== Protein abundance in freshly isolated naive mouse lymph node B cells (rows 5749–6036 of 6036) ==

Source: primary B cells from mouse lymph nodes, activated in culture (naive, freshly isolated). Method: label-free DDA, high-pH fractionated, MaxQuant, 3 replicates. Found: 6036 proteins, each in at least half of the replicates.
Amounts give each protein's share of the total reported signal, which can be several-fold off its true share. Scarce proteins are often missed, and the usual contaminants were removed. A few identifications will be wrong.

gene	amount (ppm)
Hacl1	0.71
Tmem39b	0.71
Mto1	0.71
Capn15	0.71
Rsrp1	0.71
Gorasp1	0.71
Naaa	0.7
Slc37a4	0.7
Sbno2	0.7
Ncaph	0.7
Kdm8	0.69
Tmem163	0.69
Mettl13	0.69
Ikzf5	0.69
Tmem115	0.69
Ahsa2	0.69
Mnt	0.69
Slc38a9	0.69
Pnkd	0.69
Srgap2	0.68
Zfyve27	0.68
Reep3	0.68
Zc3h12c	0.68
Pms2	0.68
Haus4	0.68
Pnpla2	0.68
Ier3ip1	0.68
Rcbtb1	0.68
Ice1	0.68
Phf20	0.67
Patz1	0.67
Itfg2	0.67
Cd209b	0.67
Ngrn	0.67
Chd7	0.67
Traf4	0.67
Ccnt2	0.67
Cep85	0.66
Upf3a	0.66
Gtf2h1	0.66
Taok1	0.66
Tmco4	0.66
Braf	0.66
Znf330	0.66
Slx4	0.65
Tnrc6a	0.65
Tyw1	0.65
Pla2g15	0.65
Rnf6	0.65
Lin37	0.64
Pms1	0.64
Eno3	0.64
Gtpbp10	0.64
Eapp	0.64
Cuedc2	0.64
Rad54l2	0.64
Rbm43	0.63
Rest	0.63
Clip2	0.63
Tubgcp5	0.63
Qsox2	0.63
Entpd6	0.63
Fmc1	0.63
Mynn	0.63
Tax1bp3	0.63
Acbd5	0.63
Sirt5	0.62
Vps13d	0.62
Oxnad1	0.62
Ilrun	0.62
Kdm4a	0.62
Cep44	0.62
Sccpdh	0.62
Ap4b1	0.62
Trip13	0.61
Hook1	0.61
Tbc1d22b	0.61
Tlr7	0.61
Zcchc4	0.61
Rab31	0.6
Wdr90	0.6
Galnt7	0.6
Zeb1	0.6
Hbp1	0.59
Cdk10	0.59
Hace1	0.59
Nmnat1	0.59
Msl3	0.59
Myof	0.59
Gtpbp2	0.59
Bach1	0.59
Pcmtd2	0.59
Ube2l6	0.59
Hivep1	0.59
Glcci1	0.59
Creg1	0.58
Cenpu	0.58
Clcn5	0.58
Lonp2	0.58
Crip2	0.58
Naa38	0.58
Nek3	0.58
Fanca	0.58
Tbc1d25	0.57
Zmym3	0.57
Rusc1	0.57
Smurf2	0.57
Il1rap	0.57
Acad11	0.57
Edem3	0.56
Aff1	0.56
Dmac2	0.56
Slc12a2	0.56
Pfkfb2	0.56
Tti2	0.55
Rmi1	0.55
Peli1	0.55
Sfmbt1	0.54
Bpnt2	0.54
Leng9	0.54
Coq8b	0.54
Asb3	0.54
Nmnat3	0.53
Tasl	0.53
Klf2	0.53
Gnptg	0.53
Pcgf1	0.53
Fancg	0.53
Fbxo42	0.52
Otulinl	0.52
Tbc1d23	0.52
Ndor1	0.52
Cln5	0.52
Col6a3	0.52
Dusp11	0.51
Csnk1g1	0.51
Anapc11	0.51
Ece1	0.51
Csnk1g2	0.51
Ercc6	0.51
Jtb	0.51
Arhgap6	0.51
Rbm48	0.5
Aktip	0.5
Ap1ar	0.5
R3hdm4	0.5
Fam174a	0.49
Shpk	0.49
Dnajb2	0.49
Ireb2	0.49
Ap4s1	0.49
Tor4a	0.49
Pdp2	0.49
Ift140	0.48
Cables2	0.48
Atr	0.48
Snx25	0.48
Snap47	0.47
Rnf170	0.46
Polg2	0.46
Lysmd3	0.45
Antkmt	0.45
Ubn2	0.45
Med31	0.45
Ksr1	0.45
Egr2	0.45
Grn	0.45
Rfesd	0.45
Sik3	0.44
Pnpla8	0.44
Rpp21	0.43
Vma12	0.43
Klhl36	0.43
Atrip	0.43
Arfip2	0.42
Peds1	0.42
Mapkap1	0.42
Q3TTL0	0.42
Zswim8	0.42
Vps37c	0.42
Samd4b	0.42
Acad8	0.42
Rexo1	0.41
Ldb1	0.41
Prkra	0.41
Shfl	0.41
Abl2	0.41
Cyp4v2	0.41
Sdhaf2	0.41
Cnnm4	0.41
Wrap73	0.41
Dcun1d2	0.4
Cep76	0.4
Mapda	0.4
Mettl15	0.4
Txnl4b	0.4
Dnajc30	0.4
Arid5a	0.39
Scarb2	0.39
Zkscan3	0.39
Lsm10	0.39
Galns	0.39
Ptar1	0.39
Orai1	0.39
Traf6	0.38
Wdtc1	0.38
Rce1	0.38
Grpel2	0.38
Ndst1	0.38
Tpst1	0.38
Katna1	0.37
Cep162	0.37
Ttf2	0.37
Tmed1	0.37
Mbip	0.36
Fcho2	0.36
Lipt2	0.36
Lrrc8a	0.35
Fxyd5	0.35
R3hdm1	0.35
Rilpl2	0.35
Oma1	0.35
Timm21	0.35
Ddhd2	0.35
Rnf34	0.34
Sil1	0.34
Ube2e3/Ube2e2	0.34
Kmt5b	0.34
Bfar	0.34
Yeats2	0.34
Abl1	0.33
Slc25a17	0.33
Polk	0.33
Clk2	0.33
Tasp1	0.33
Tcf4	0.33
Q9D2X8	0.31
Eif5a2	0.31
Tsr3	0.31
Prdm15	0.31
S1pr4	0.31
Fbxl6	0.31
Ccnq	0.31
Fem1aa/Fem1al	0.3
Csgalnact2	0.3
Lrrc14	0.29
Rogdi	0.29
Scaper	0.27
Pced1b	0.27
B4galt7	0.27
Ppcdc	0.27
Kctd18	0.27
Polrmt	0.27
Zfyve16	0.27
Mettl17	0.27
Eme2	0.27
Elmo3	0.26
Snapc1	0.26
Lrrc41	0.26
Apba3	0.26
Taf1c	0.25
Dhrsx	0.25
Sec14l1	0.24
Bcr	0.24
Irf7	0.24
Atg16l2	0.24
Cfl2	0.24
Trappc14	0.24
D2hgdh	0.23
Top2a	0.23
Snrnp35	0.22
Atg4a	0.22
Itgav	0.22
Szt2	0.21
Evi2a	0.21
Pisd	0.2
Slc26a2	0.2
Q8R092	0.19
Rlim	0.19
Itpkc	0.17
Txndc15	0.17
Aebp2	0.17
Focad	0.16
Patj	0.16
Ric1	0.16
Map3k4	0.16
Twnk	0.15
Nthl1	0.13